RRAS – RAS related in Bos taurus

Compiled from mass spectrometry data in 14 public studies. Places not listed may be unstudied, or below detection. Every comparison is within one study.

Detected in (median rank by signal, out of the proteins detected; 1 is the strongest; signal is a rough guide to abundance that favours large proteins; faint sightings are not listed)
- granulosa cells: no. 620 of 4100 (1 study)
- milk somatic cells: no. 430 of 1500 (1 study)
- arcuate nucleus: no. 1600 of 4300 (1 study)
- kidney: no. 1800 of 5200 (1 study)
- myoblasts: no. 1800 of 4800 (1 study)
- anterior pituitary: no. 1600 of 3800 (1 study)
- rumen epithelium: no. 1800 of 3000 (1 study)
- submandibular gland: no. 2000 of 3100 (1 study)

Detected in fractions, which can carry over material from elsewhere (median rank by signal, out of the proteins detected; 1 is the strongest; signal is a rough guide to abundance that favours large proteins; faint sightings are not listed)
- seminal plasma, extracellular vesicles: no. 210 of 1800 (1 study)
- milk, extracellular vesicles: no. 140 of 500 (1 study)
- uterine fluid, extracellular vesicles: no. 440 of 2100 (1 study)
- ovarian medulla, decellularized extracellular matrix: no. 510 of 2200 (1 study)
- oviduct, decellularized extracellular matrix: no. 630 of 2500 (1 study)
- heart, mitochondria: no. 880 of 3500 (1 study)

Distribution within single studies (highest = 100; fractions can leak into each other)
- ovarian medulla decellularized extracellular matrix 100, ovarian cortex decellularized extracellular matrix 81, oviduct decellularized extracellular matrix 75, endometrium decellularized extracellular matrix 40

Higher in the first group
- corpus luteum of German Fleckvieh dairy cows; pregnancy month >7 vs month 1-2: 2.6-fold (n=8)
- primary bovine myoblast lines derived from skeletal muscle and expanded in culture; conventional differentiation medium vs undifferentiated myoblasts in myoblast medium: 2.3-fold (n=2)

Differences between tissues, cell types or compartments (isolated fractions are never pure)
- Bos taurus decellularized extracellular matrix; endometrium vs oviduct: 1.9-fold lower (n=10)